== non-specific serine/threonine protein kinase (BRAF) in Sus scrofa ==

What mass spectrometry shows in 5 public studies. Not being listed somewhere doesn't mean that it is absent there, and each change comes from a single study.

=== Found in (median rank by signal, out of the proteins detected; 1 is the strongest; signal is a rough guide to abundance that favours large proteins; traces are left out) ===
pituitary gland — rank 1900 of 6400 (1 study)
cerebral cortex — rank 2100 of 4600 (1 study)
caudate nucleus — rank 2600 of 5100 (1 study)
pancreatic ductal organoids — rank 3800 of 8300 (1 study)
pancreas — rank 4200 of 6500 (2 studies, 3800 to 4600)